Staphylococcus aureus SAUSA300_1318 DegV family protein

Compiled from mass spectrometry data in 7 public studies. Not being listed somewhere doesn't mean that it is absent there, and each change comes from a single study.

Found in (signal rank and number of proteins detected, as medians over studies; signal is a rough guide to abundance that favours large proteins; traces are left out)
cultured cells | #320 of 1400 (7 studies, 210 to 750)

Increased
16 h vs 3 h of growth, in cells of Staphylococcus aureus USA300 LAC grown in TSB: 1.9× (n=4)

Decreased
6 h vs 3 h of growth, in secreted proteins from Staphylococcus aureus USA300 LAC cultures grown in TSB: 1.8× (n=4)